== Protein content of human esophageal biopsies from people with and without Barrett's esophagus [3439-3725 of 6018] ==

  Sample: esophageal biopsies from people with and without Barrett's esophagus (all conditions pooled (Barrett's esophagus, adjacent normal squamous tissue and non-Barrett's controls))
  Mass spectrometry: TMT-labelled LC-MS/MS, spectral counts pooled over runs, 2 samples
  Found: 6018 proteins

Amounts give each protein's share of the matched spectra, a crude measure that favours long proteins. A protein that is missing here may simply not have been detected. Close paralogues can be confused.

UBE2V1 (Ubiquitin-conjugating enzyme E2 variant 1) [Q13404]: 39 ppm; RABGAP1L (Rab GTPase-activating protein 1-like, isoform 10) [B7ZAP0]: 39 ppm; GSTA4 (Glutathione S-transferase A4) [O15217]: 39 ppm; RER1 (Protein RER1) [O15258]: 39 ppm; APOM (Apolipoprotein M) [O95445]: 39 ppm; BCL10 (B-cell lymphoma/leukemia 10) [O95999]: 39 ppm; CTSH (Pro-cathepsin H) [P09668]: 39 ppm; TIMP2 (Metalloproteinase inhibitor 2) [P16035]: 39 ppm.
HSD17B2 (17-beta-hydroxysteroid dehydrogenase type 2) [P37059]: 39 ppm; MRPS7 (Small ribosomal subunit protein uS7m) [Q9Y2R9]: 39 ppm; UBE2H (Ubiquitin-conjugating enzyme E2 H) [P62256]: 39 ppm; PTP4A2 (Protein tyrosine phosphatase type IVA 2) [Q12974]: 39 ppm; IL16 (Pro-interleukin-16) [Q14005]: 39 ppm; STEAP3 (Metalloreductase STEAP3) [Q658P3]: 39 ppm; SZRD1 (SUZ RNA-binding domain-containing) [Q7Z422]: 39 ppm; GATD1 (Glutamine amidotransferase-like class 1 domain-containing protein 1) [Q8NB37]: 39 ppm.
UBAC2 (Ubiquitin-associated domain-containing protein 2) [Q8NBM4]: 39 ppm; SCCPDH (Saccharopine dehydrogenase-like oxidoreductase) [Q8NBX0]: 39 ppm; AP3S1 (AP-3 complex subunit sigma-1) [Q92572]: 39 ppm; RIPK3 (Receptor-interacting serine/threonine-protein kinase 3) [Q9Y572]: 39 ppm; ACP6 (Lysophosphatidic acid phosphatase type 6) [Q9NPH0]: 39 ppm; COQ7 (NADPH-dependent 3-demethoxyubiquinone 3-hydroxylase, mitochondrial) [Q99807]: 39 ppm; CCNY (Cyclin-Y) [Q8ND76]: 39 ppm; GNPDA2 (Glucosamine-6-phosphate deaminase 2) [Q8TDQ7]: 39 ppm.
CENPF (Centromere protein F) [P49454]: 39 ppm; DCAF1 (DDB1- and CUL4-associated factor 1) [Q9Y4B6]: 39 ppm; SELENOS (Selenoprotein S) [Q9BQE4]: 39 ppm; ZC3H13 (Zinc finger CCCH domain-containing protein 13) [Q5T200]: 39 ppm; RNF123 (E3 ubiquitin-protein ligase RNF123) [Q5XPI4]: 39 ppm; TXLNG (Gamma-taxilin) [Q9NUQ3]: 39 ppm; ANK2 (Ankyrin-2) [Q01484]: 39 ppm; SCARF2 (Scavenger receptor class F member 2) [Q96GP6]: 39 ppm.
NOSIP (Nitric oxide synthase-interacting protein) [Q9Y314]: 39 ppm; HACD2 (Very-long-chain (3R)-3-hydroxyacyl-CoA dehydratase 2) [Q6Y1H2]: 39 ppm; SNRPD1 (Small nuclear ribonucleoprotein Sm D1) [P62314]: 39 ppm; CHTOP (Chromatin target of PRMT1 protein) [Q9Y3Y2]: 39 ppm; UBR2 (E3 ubiquitin-protein ligase UBR2) [Q8IWV8]: 36 ppm, seen in 1 of 2; RAB22A (Ras-related protein Rab-22A) [Q9UL26]: 36 ppm, seen in 1 of 2; HIP1 (Huntingtin-interacting protein 1) [O00291]: 36 ppm, seen in 1 of 2; OCRL (Inositol polyphosphate 5-phosphatase OCRL) [Q01968]: 36 ppm, seen in 1 of 2.
ULBP2 (UL16-binding protein 2) [Q9BZM5]: 36 ppm, seen in 1 of 2; NELFE (Negative elongation factor E) [P18615]: 36 ppm, seen in 1 of 2; HOPX (Homeodomain-only protein) [Q9BPY8]: 36 ppm, seen in 1 of 2; RCN2 (Reticulocalbin-2) [Q14257]: 36 ppm, seen in 1 of 2; ATP5F1E (ATP synthase F(1) complex subunit epsilon, mitochondrial) [P56381]: 36 ppm, seen in 1 of 2; FRYL (Protein furry homolog-like) [O94915]: 36 ppm, seen in 1 of 2; LTN1 (E3 ubiquitin-protein ligase listerin) [O94822]: 36 ppm, seen in 1 of 2; RAB5A (Ras-related protein Rab-5A) [P20339]: 36 ppm, seen in 1 of 2.
CCDC186 (Coiled-coil domain-containing protein 186) [Q7Z3E2]: 36 ppm, seen in 1 of 2; ATXN2 (Ataxin-2) [Q99700]: 36 ppm, seen in 1 of 2; GNA13 (Guanine nucleotide-binding protein subunit alpha-13) [Q14344]: 36 ppm, seen in 1 of 2; BCAR1 (Breast cancer anti-estrogen resistance protein 1) [P56945]: 36 ppm, seen in 1 of 2; MRPL19 (Large ribosomal subunit protein bL19m) [P49406]: 36 ppm, seen in 1 of 2; PXN (Paxillin) [P49023]: 36 ppm, seen in 1 of 2; CDC27 (Cell division cycle protein 27 homolog) [P30260]: 36 ppm, seen in 1 of 2; THBS1 (Thrombospondin-1) [P07996]: 36 ppm, seen in 1 of 2.
ALOX15B (Polyunsaturated fatty acid lipoxygenase ALOX15B) [O15296]: 36 ppm, seen in 1 of 2; IKBKB (Inhibitor of nuclear factor kappa-B kinase subunit beta) [O14920]: 36 ppm, seen in 1 of 2; RPRD1A (Regulation of nuclear pre-mRNA domain-containing protein 1A) [Q96P16]: 36 ppm, seen in 1 of 2; SMARCE1 (SWI/SNF-related matrix-associated actin-dependent regulator of chromatin subfamily E member 1) [Q969G3]: 36 ppm, seen in 1 of 2; CMTR1 (Cap-specific mRNA (nucleoside-2'-O-)-methyltransferase 1) [Q8N1G2]: 36 ppm, seen in 1 of 2; MAPT (Microtubule-associated protein tau) [P10636]: 36 ppm, seen in 1 of 2; MATN2 (Matrilin-2) [O00339]: 36 ppm, seen in 1 of 2; FERMT1 (Fermitin family homolog 1) [Q9BQL6]: 36 ppm, seen in 1 of 2.
ABCC3 (ATP-binding cassette sub-family C member 3) [O15438]: 36 ppm, seen in 1 of 2; CAPN7 (Calpain-7) [Q9Y6W3]: 36 ppm, seen in 1 of 2; SYNRG (Synergin gamma) [Q9UMZ2]: 36 ppm, seen in 1 of 2; STAB1 (Stabilin-1) [Q9NY15]: 36 ppm, seen in 1 of 2; HEATR1 (HEAT repeat-containing protein 1) [Q9H583]: 36 ppm, seen in 1 of 2; ANAPC1 (Anaphase-promoting complex subunit 1) [Q9H1A4]: 36 ppm, seen in 1 of 2; ELMO2 (Engulfment and cell motility protein 2) [Q96JJ3]: 36 ppm, seen in 1 of 2; PAF1 (RNA polymerase II-associated factor 1 homolog) [Q8N7H5]: 36 ppm, seen in 1 of 2.
TRAPPC11 (Trafficking protein particle complex subunit 11) [Q7Z392]: 36 ppm, seen in 1 of 2; RAB4A (Ras-related protein Rab-4A) [P20338]: 36 ppm, seen in 1 of 2; PYCR3 (Pyrroline-5-carboxylate reductase 3) [Q53H96]: 36 ppm, seen in 1 of 2; PIGT (GPI-anchor transamidase component PIGT) [Q969N2]: 36 ppm, seen in 1 of 2; EBNA1BP2 (Probable rRNA-processing protein EBP2) [Q99848]: 36 ppm, seen in 1 of 2; BCCIP (BRCA2 and CDKN1A-interacting protein) [Q9P287]: 36 ppm, seen in 1 of 2; NFS1 (Cysteine desulfurase) [Q9Y697]: 36 ppm, seen in 1 of 2; ANAPC7 (Anaphase-promoting complex subunit 7) [Q9UJX3]: 36 ppm, seen in 1 of 2.
HSPBP1 (Hsp70-binding protein 1) [Q9NZL4]: 36 ppm, seen in 1 of 2; AGFG1 (Arf-GAP domain and FG repeat-containing protein 1) [P52594]: 36 ppm, seen in 1 of 2; TAP2 (Antigen peptide transporter 2) [Q03519]: 36 ppm, seen in 1 of 2; C1orf198 (Uncharacterized protein C1orf198) [Q9H425]: 36 ppm, seen in 1 of 2; NAE1 (NEDD8-activating enzyme E1 regulatory subunit) [Q13564]: 36 ppm, seen in 1 of 2; CCS (Copper chaperone for superoxide dismutase) [O14618]: 36 ppm, seen in 1 of 2; SCAF4 (SR-related and CTD-associated factor 4) [O95104]: 36 ppm, seen in 1 of 2; PRKCI (Protein kinase C iota type) [P41743]: 36 ppm, seen in 1 of 2.
CSNK1D (Casein kinase I isoform delta) [P48730]: 36 ppm, seen in 1 of 2; SURF1 (Surfeit locus protein 1) [Q15526]: 36 ppm, seen in 1 of 2; MINDY1 (Ubiquitin carboxyl-terminal hydrolase MINDY-1) [Q8N5J2]: 36 ppm, seen in 1 of 2; NEK7 (Serine/threonine-protein kinase Nek7) [Q8TDX7]: 36 ppm, seen in 1 of 2; SDF2 (Stromal cell-derived factor 2) [Q99470]: 36 ppm, seen in 1 of 2; CDCP1 (CUB domain-containing protein 1) [Q9H5V8]: 36 ppm, seen in 1 of 2; DIABLO (Diablo IAP-binding mitochondrial protein) [Q9NR28]: 36 ppm, seen in 1 of 2; MOB4 (MOB-like protein phocein) [Q9Y3A3]: 36 ppm, seen in 1 of 2.
ELMO3 (Engulfment and cell motility protein 3) [Q96BJ8]: 36 ppm, seen in 1 of 2; SIN3A (Paired amphipathic helix protein Sin3a) [Q96ST3]: 36 ppm, seen in 1 of 2; SORT1 (Sortilin) [Q99523]: 36 ppm, seen in 1 of 2; MRPL44 (Large ribosomal subunit protein mL44) [Q9H9J2]: 36 ppm, seen in 1 of 2; RBM22 (Pre-mRNA-splicing factor RBM22) [Q9NW64]: 36 ppm, seen in 1 of 2; GRHL1 (Grainyhead-like protein 1 homolog) [Q9NZI5]: 36 ppm, seen in 1 of 2; GULP1 (PTB domain-containing engulfment adapter protein 1) [Q9UBP9]: 36 ppm, seen in 1 of 2; SEL1L (Protein sel-1 homolog 1) [Q9UBV2]: 36 ppm, seen in 1 of 2.
DDX20 (Probable ATP-dependent RNA helicase DDX20) [Q9UHI6]: 36 ppm, seen in 1 of 2; WDR3 (WD repeat-containing protein 3) [Q9UNX4]: 36 ppm, seen in 1 of 2; FMR1 (Fragile X messenger ribonucleoprotein 1) [Q06787]: 36 ppm, seen in 1 of 2; LYN (Tyrosine-protein kinase Lyn) [P07948]: 36 ppm, seen in 1 of 2; AKT2 (RAC-beta serine/threonine-protein kinase) [P31751]: 36 ppm, seen in 1 of 2; PHIP (PH-interacting protein) [Q8WWQ0]: 36 ppm, seen in 1 of 2; ABHD12 (Lysophosphatidylserine lipase ABHD12) [Q8N2K0]: 36 ppm, seen in 1 of 2; TAX1BP1 (Tax1-binding protein 1) [Q86VP1]: 36 ppm, seen in 1 of 2.
ELP2 (Elongator complex protein 2) [Q6IA86]: 36 ppm, seen in 1 of 2; RABEP1 (Rab GTPase-binding effector protein 1) [Q15276]: 36 ppm, seen in 1 of 2; ARMC1 (Armadillo repeat-containing protein 1) [Q9NVT9]: 36 ppm, seen in 1 of 2; XPO5 (Exportin-5) [Q9HAV4]: 36 ppm, seen in 1 of 2; TP63 (Tumor protein 63) [Q9H3D4]: 36 ppm, seen in 1 of 2; BOP1 (Ribosome biogenesis protein BOP1) [Q14137]: 36 ppm, seen in 1 of 2; NECTIN2 (Nectin-2) [Q92692]: 36 ppm, seen in 1 of 2; SCAF11 (Protein SCAF11) [Q99590]: 36 ppm, seen in 1 of 2.
GADD45GIP1 (Large ribosomal subunit protein mL64) [Q8TAE8]: 36 ppm, seen in 1 of 2; PHF6 (PHD finger protein 6) [Q8IWS0]: 36 ppm, seen in 1 of 2; DPP9 (Dipeptidyl peptidase 9) [Q86TI2]: 36 ppm, seen in 1 of 2; CENPV (Centromere protein V) [Q7Z7K6]: 36 ppm, seen in 1 of 2; CRACDL (CRACD-like protein) [Q6NV74]: 36 ppm, seen in 1 of 2; OCLN (Occludin) [Q16625]: 36 ppm, seen in 1 of 2; ZNF706 (Zinc finger protein 706) [Q9Y5V0]: 36 ppm, seen in 1 of 2; TLE3 (Transducin-like enhancer protein 3) [Q04726]: 36 ppm, seen in 1 of 2.
LRATD2 (Protein LRATD2) [Q96KN1]: 36 ppm, seen in 1 of 2; ANPEP (Aminopeptidase N) [P15144]: 36 ppm, seen in 1 of 2; ITGA5 (Integrin alpha-5) [P08648]: 36 ppm, seen in 1 of 2; PPP1R3D (Protein phosphatase 1 regulatory subunit 3D) [O95685]: 36 ppm, seen in 1 of 2; PSMG1 (Proteasome assembly chaperone 1) [O95456]: 36 ppm, seen in 1 of 2; ZC3H11A (Zinc finger CCCH domain-containing protein 11A) [O75152]: 36 ppm, seen in 1 of 2; DDX18 (ATP-dependent RNA helicase DDX18) [Q9NVP1]: 36 ppm, seen in 1 of 2; FNBP1 (Formin-binding protein 1) [Q96RU3]: 36 ppm, seen in 1 of 2.
TAP1 (Antigen peptide transporter 1) [Q03518]: 36 ppm, seen in 1 of 2; MTIF2 (Translation initiation factor IF-2, mitochondrial) [P46199]: 36 ppm, seen in 1 of 2; DPF2 (Zinc finger protein ubi-d4) [Q92785]: 36 ppm, seen in 1 of 2; PRPSAP2 (Phosphoribosyl pyrophosphate synthase-associated protein 2) [O60256]: 36 ppm, seen in 1 of 2; DCAF13 (DDB1- and CUL4-associated factor 13) [Q9NV06]: 36 ppm; TRIAP1 (TP53-regulated inhibitor of apoptosis 1) [O43715]: 36 ppm; KIAA1143 (Uncharacterized protein KIAA1143) [Q96AT1]: 36 ppm; LSM6 (U6 snRNA-associated Sm-like protein LSm6) [P62312]: 36 ppm.
MRPL48 (Large ribosomal subunit protein mL48) [Q96GC5]: 36 ppm; NTMT1 (N-terminal Xaa-Pro-Lys N-methyltransferase 1) [Q9BV86]: 36 ppm; FN3K (Fructosamine-3-kinase) [Q9H479]: 36 ppm; DDX41 (Probable ATP-dependent RNA helicase DDX41) [Q9UJV9]: 36 ppm; VPS39 (Vam6/Vps39-like protein) [Q96JC1]: 36 ppm; SRBD1 (S1 RNA-binding domain-containing protein 1) [Q8N5C6]: 36 ppm; ALS2CL (ALS2 C-terminal-like protein) [Q60I27]: 36 ppm; GNG5 (Guanine nucleotide-binding protein G(I)/G(S)/G(O) subunit gamma-5) [P63218]: 36 ppm.
C1S (Complement C1s subcomponent) [P09871]: 36 ppm; SMNDC1 (Survival of motor neuron-related-splicing factor 30) [O75940]: 36 ppm; SRGAP2 (SLIT-ROBO Rho GTPase-activating protein 2) [O75044]: 36 ppm; MAP4K3 (Mitogen-activated protein kinase kinase kinase kinase 3) [Q8IVH8]: 36 ppm; CAB39L (Calcium-binding protein 39-like) [Q9H9S4]: 36 ppm; GPSM2 (G-protein-signaling modulator 2) [P81274]: 36 ppm; PHAX (Phosphorylated adapter RNA export protein) [Q9H814]: 36 ppm; NOP10 (H/ACA ribonucleoprotein complex subunit 3) [Q9NPE3]: 36 ppm.
ARG1 (Arginase-1) [P05089]: 36 ppm; HYPK (Huntingtin-interacting protein K) [Q9NX55]: 36 ppm; CFDP1 (Craniofacial development protein 1) [Q9UEE9]: 36 ppm; TRAPPC4 (Trafficking protein particle complex subunit 4) [Q9Y296]: 36 ppm; TIMM8B (Mitochondrial import inner membrane translocase subunit Tim8 B) [Q9Y5J9]: 36 ppm; TOM1L1 (TOM1-like protein 1) [O75674]: 36 ppm; MT-ND4 (NADH-ubiquinone oxidoreductase chain 4) [P03905]: 36 ppm; GPAA1 (GPI-anchor transamidase component GPAA1) [O43292]: 36 ppm.
LSM1 (U6 snRNA-associated Sm-like protein LSm1) [O15116]: 36 ppm; RAC2 (Ras-related C3 botulinum toxin substrate 2) [P15153]: 36 ppm; SAR1B (Small COPII coat GTPase SAR1B) [Q9Y6B6]: 36 ppm; CDK5 (Cyclin-dependent kinase 5) [Q00535]: 36 ppm; MRPS30 (Large ribosomal subunit protein mL65) [Q9NP92]: 36 ppm; DNAJB4 (DnaJ homolog subfamily B member 4) [Q9UDY4]: 36 ppm; MRPS12 (Small ribosomal subunit protein uS12m) [O15235]: 36 ppm; MRPS28 (Small ribosomal subunit protein bS1m) [Q9Y2Q9]: 36 ppm.
GGH (Gamma-glutamyl hydrolase) [Q92820]: 36 ppm; UBE2D2 (Ubiquitin-conjugating enzyme E2 D2) [P62837]: 36 ppm; PHACTR2 (Phosphatase and actin regulator 2) [O75167]: 36 ppm; IGHV4-34 (Immunoglobulin heavy variable 4-34) [P06331]: 36 ppm; IGLV3-10 (Immunoglobulin lambda variable 3-10) [A0A075B6K4]: 36 ppm; LSM3 (U6 snRNA-associated Sm-like protein LSm3) [P62310]: 36 ppm; CLC (Galectin-10) [Q05315]: 36 ppm; COX20 (Cytochrome c oxidase assembly protein COX20, mitochondrial) [Q5RI15]: 36 ppm.
NDRG4 (Protein NDRG4) [Q9ULP0]: 36 ppm; WBP2 (WW domain-binding protein 2) [Q969T9]: 36 ppm; PALM3 (Paralemmin-3) [A6NDB9]: 36 ppm; ZMYND8 (MYND-type zinc finger-containing chromatin reader ZMYND8) [Q9ULU4]: 33 ppm, seen in 1 of 2; MICALL2 (MICAL-like protein 2) [Q8IY33]: 33 ppm, seen in 1 of 2; BCKDK (Branched-chain alpha-ketoacid dehydrogenase kinase) [O14874]: 33 ppm, seen in 1 of 2; N4BP3 (NEDD4-binding protein 3) [O15049]: 33 ppm, seen in 1 of 2; GID8 (Glucose-induced degradation protein 8 homolog) [Q9NWU2]: 33 ppm, seen in 1 of 2.
USP4 (Ubiquitin carboxyl-terminal hydrolase 4) [Q13107]: 33 ppm, seen in 1 of 2; RBM27 (RNA-binding protein 27) [Q9P2N5]: 33 ppm, seen in 1 of 2; DOCK5 (Dedicator of cytokinesis protein 5) [Q9H7D0]: 33 ppm, seen in 1 of 2; STAT2 (Signal transducer and activator of transcription 2) [P52630]: 33 ppm, seen in 1 of 2; SLFN5 (Schlafen family member 5) [Q08AF3]: 33 ppm, seen in 1 of 2; PEX11B (Peroxisomal membrane protein 11B) [O96011]: 33 ppm, seen in 1 of 2; DENND2B (DENN domain-containing protein 2B) [P78524]: 33 ppm, seen in 1 of 2; NDUFAF4 (NADH dehydrogenase [ubiquinone] 1 alpha subcomplex assembly factor 4) [Q9P032]: 33 ppm, seen in 1 of 2.
LPCAT2 (Lysophosphatidylcholine acyltransferase 2) [Q7L5N7]: 33 ppm, seen in 1 of 2; WDR13 (WD repeat-containing protein 13) [Q9H1Z4]: 33 ppm, seen in 1 of 2; SELENOO (Protein adenylyltransferase SelO, mitochondrial) [Q9BVL4]: 33 ppm, seen in 1 of 2; FECH (Ferrochelatase, mitochondrial) [P22830]: 33 ppm, seen in 1 of 2; PLCG2 (1-phosphatidylinositol 4,5-bisphosphate phosphodiesterase gamma-2) [P16885]: 33 ppm, seen in 1 of 2; C6 (Complement component C6) [P13671]: 33 ppm, seen in 1 of 2; NCAM1 (Neural cell adhesion molecule 1) [P13591]: 33 ppm, seen in 1 of 2; PLCH2 (1-phosphatidylinositol 4,5-bisphosphate phosphodiesterase eta-2) [O75038]: 33 ppm, seen in 1 of 2.
FIBP (Acidic fibroblast growth factor intracellular-binding protein) [O43427]: 33 ppm, seen in 1 of 2; TBC1D23 (TBC1 domain family member 23) [Q9NUY8]: 33 ppm, seen in 1 of 2; PPHLN1 (Periphilin-1) [Q8NEY8]: 33 ppm, seen in 1 of 2; SMARCC1 (SWI/SNF complex subunit SMARCC1) [Q92922]: 33 ppm, seen in 1 of 2; MMAA (Methylmalonic aciduria type A protein, mitochondrial) [Q8IVH4]: 33 ppm, seen in 1 of 2; RICTOR (Rapamycin-insensitive companion of mTOR) [Q6R327]: 33 ppm, seen in 1 of 2; FRK (Tyrosine-protein kinase FRK) [P42685]: 33 ppm, seen in 1 of 2; TOR1AIP2 (Torsin-1A-interacting protein 2) [Q8NFQ8]: 33 ppm, seen in 1 of 2.
EHBP1 (EH domain-binding protein 1) [Q8NDI1]: 33 ppm, seen in 1 of 2; RNF40 (E3 ubiquitin-protein ligase BRE1B) [O75150]: 33 ppm, seen in 1 of 2; FXR2 (RNA-binding protein FXR2) [P51116]: 33 ppm, seen in 1 of 2; MYO1F (Unconventional myosin-If) [O00160]: 33 ppm, seen in 1 of 2; CDC42EP1 (Cdc42 effector protein 1) [Q00587]: 33 ppm, seen in 1 of 2; GALNT1 (Polypeptide N-acetylgalactosaminyltransferase 1) [Q10472]: 33 ppm, seen in 1 of 2; ATPAF1 (ATP synthase mitochondrial F1 complex assembly factor 1) [Q5TC12]: 33 ppm, seen in 1 of 2; LRRC57 (Leucine-rich repeat-containing protein 57) [Q8N9N7]: 33 ppm, seen in 1 of 2.
THUMPD3 (tRNA (guanine(6)-N(2))-methyltransferase THUMP3) [Q9BV44]: 33 ppm, seen in 1 of 2; UBAC1 (Ubiquitin-associated domain-containing protein 1) [Q9BSL1]: 33 ppm, seen in 1 of 2; PAFAH2 (Platelet-activating factor acetylhydrolase 2, cytoplasmic) [Q99487]: 33 ppm, seen in 1 of 2; DDX39A (ATP-dependent RNA helicase DDX39A) [O00148]: 33 ppm, seen in 1 of 2; FYTTD1 (UAP56-interacting factor) [Q96QD9]: 33 ppm, seen in 1 of 2; RREB1 (Ras-responsive element-binding protein 1) [Q92766]: 33 ppm, seen in 1 of 2; DNAJC9 (DnaJ homolog subfamily C member 9) [Q8WXX5]: 33 ppm, seen in 1 of 2; ARHGAP12 (Rho GTPase-activating protein 12) [Q8IWW6]: 33 ppm, seen in 1 of 2.
PPP1R18 (Phostensin) [Q6NYC8]: 33 ppm, seen in 1 of 2; NOSTRIN (Nostrin) [Q8IVI9]: 33 ppm, seen in 1 of 2; CRLF3 (Cytokine receptor-like factor 3) [Q8IUI8]: 33 ppm, seen in 1 of 2; ITIH5 (Inter-alpha-trypsin inhibitor heavy chain H5) [Q86UX2]: 33 ppm, seen in 1 of 2; SETD3 (Actin-histidine N-methyltransferase) [Q86TU7]: 33 ppm, seen in 1 of 2; TMPRSS11A (Transmembrane protease serine 11A) [Q6ZMR5]: 33 ppm, seen in 1 of 2; SLC30A9 (Proton-coupled zinc antiporter SLC30A9, mitochondrial) [Q6PML9]: 33 ppm, seen in 1 of 2; NCEH1 (Neutral cholesterol ester hydrolase 1) [Q6PIU2]: 33 ppm, seen in 1 of 2.
DHX16 (Pre-mRNA-splicing factor ATP-dependent RNA helicase DHX16) [O60231]: 33 ppm, seen in 1 of 2; RPS6KA4 (Ribosomal protein S6 kinase alpha-4) [O75676]: 33 ppm, seen in 1 of 2; NUBP1 (Cytosolic Fe-S cluster assembly factor NUBP1) [P53384]: 33 ppm, seen in 1 of 2; GTF3C2 (General transcription factor 3C polypeptide 2) [Q8WUA4]: 33 ppm, seen in 1 of 2; CLIC4 (Chloride intracellular channel protein 4) [Q9Y696]: 33 ppm, seen in 1 of 2; STRN3 (Striatin-3) [Q13033]: 33 ppm, seen in 1 of 2; USP54 (Ubiquitin carboxyl-terminal hydrolase 54) [Q70EL1]: 33 ppm, seen in 1 of 2; RABGEF1 (Rab5 GDP/GTP exchange factor) [Q9UJ41]: 33 ppm, seen in 1 of 2.
CD207 (C-type lectin domain family 4 member K) [Q9UJ71]: 33 ppm, seen in 1 of 2; SHOC2 (Leucine-rich repeat protein SHOC-2) [Q9UQ13]: 33 ppm, seen in 1 of 2; MTMR6 (Phosphatidylinositol-3,5-bisphosphate 3-phosphatase MTMR6) [Q9Y217]: 33 ppm, seen in 1 of 2; SDR9C7 (Short-chain dehydrogenase/reductase family 9C member 7) [Q8NEX9]: 33 ppm, seen in 1 of 2; DUOXA1 (Dual oxidase maturation factor 1) [Q1HG43]: 33 ppm, seen in 1 of 2; AFAP1L2 (Actin filament-associated protein 1-like 2) [Q8N4X5]: 33 ppm, seen in 1 of 2; DDX60 (Probable ATP-dependent RNA helicase DDX60) [Q8IY21]: 33 ppm, seen in 1 of 2; AFTPH (Aftiphilin) [Q6ULP2]: 33 ppm, seen in 1 of 2.
TIAM1 (Rho guanine nucleotide exchange factor TIAM1) [Q13009]: 33 ppm, seen in 1 of 2; PTPN13 (Tyrosine-protein phosphatase non-receptor type 13) [Q12923]: 33 ppm, seen in 1 of 2; BPTF (Nucleosome-remodeling factor subunit BPTF) [Q12830]: 33 ppm, seen in 1 of 2; SH3D19 (SH3 domain-containing protein 19) [Q5HYK7]: 33 ppm, seen in 1 of 2; GOSR1 (Golgi SNAP receptor complex member 1) [O95249]: 33 ppm, seen in 1 of 2; RBP4 (Retinol-binding protein 4) [P02753]: 33 ppm, seen in 1 of 2; SOD3 (Extracellular superoxide dismutase [Cu-Zn]) [P08294]: 33 ppm, seen in 1 of 2; EXOSC6 (Exosome complex component MTR3) [Q5RKV6]: 33 ppm, seen in 1 of 2.
RTF1 (RNA polymerase-associated protein RTF1 homolog) [Q92541]: 33 ppm, seen in 1 of 2; VPS50 (Syndetin) [Q96JG6]: 33 ppm, seen in 1 of 2; PPP1R9B (Neurabin-2) [Q96SB3]: 33 ppm, seen in 1 of 2; PIK3R4 (Phosphoinositide 3-kinase regulatory subunit 4) [Q99570]: 33 ppm, seen in 1 of 2; MYD88 (Myeloid differentiation primary response protein MyD88) [Q99836]: 33 ppm, seen in 1 of 2; UTP14A (U3 small nucleolar RNA-associated protein 14 homolog A) [Q9BVJ6]: 33 ppm, seen in 1 of 2; SKIC8 (Superkiller complex protein 8) [Q9GZS3]: 33 ppm, seen in 1 of 2; CELSR2 (Cadherin EGF LAG seven-pass G-type receptor 2) [Q9HCU4]: 33 ppm, seen in 1 of 2.
ARHGAP35 (Rho GTPase-activating protein 35) [Q9NRY4]: 33 ppm, seen in 1 of 2; EXD2 (Exonuclease 3'-5' domain-containing protein 2) [Q9NVH0]: 33 ppm, seen in 1 of 2; IRAK4 (Interleukin-1 receptor-associated kinase 4) [Q9NWZ3]: 33 ppm, seen in 1 of 2; CNOT2 (CCR4-NOT transcription complex subunit 2) [Q9NZN8]: 33 ppm, seen in 1 of 2; OXSM (3-oxoacyl-[acyl-carrier-protein] synthase, mitochondrial) [Q9NWU1]: 33 ppm, seen in 1 of 2; OSGEP (tRNA N6-adenosine threonylcarbamoyltransferase) [Q9NPF4]: 33 ppm, seen in 1 of 2; SLC44A2 (Choline transporter-like protein 2) [Q8IWA5]: 33 ppm, seen in 1 of 2; GPKOW (G-patch domain and KOW motifs-containing protein) [Q92917]: 33 ppm, seen in 1 of 2.
GCC1 (GRIP and coiled-coil domain-containing protein 1) [Q96CN9]: 33 ppm, seen in 1 of 2; CLMN (Calmin) [Q96JQ2]: 33 ppm, seen in 1 of 2; ITPRID2 (Protein ITPRID2) [P28290]: 33 ppm, seen in 1 of 2; ENOPH1 (Enolase-phosphatase E1) [Q9UHY7]: 33 ppm, seen in 1 of 2; RNASE4 (Ribonuclease 4) [P34096]: 33 ppm, seen in 1 of 2; MVB12A (Multivesicular body subunit 12A) [Q96EY5]: 33 ppm, seen in 1 of 2; NUP35 (Nucleoporin NUP35) [Q8NFH5]: 33 ppm, seen in 1 of 2.